**IDH3A – Isocitrate dehydrogenase in Chlorocebus sabaeus**

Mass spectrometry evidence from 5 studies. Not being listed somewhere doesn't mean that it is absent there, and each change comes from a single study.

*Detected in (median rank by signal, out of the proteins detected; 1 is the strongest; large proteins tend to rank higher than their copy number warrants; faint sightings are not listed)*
Vero E6 cells (Chlorocebus sabaeus with Severe acute respiratory syndrome coronavirus 2): no. 960 of 4300 (4 studies, 900 to 2400)
COS-7 cells: no. 1400 of 7900 (1 study)
Vero E6 cells: no. 1700 of 5100 (2 studies, 1200 to 2200)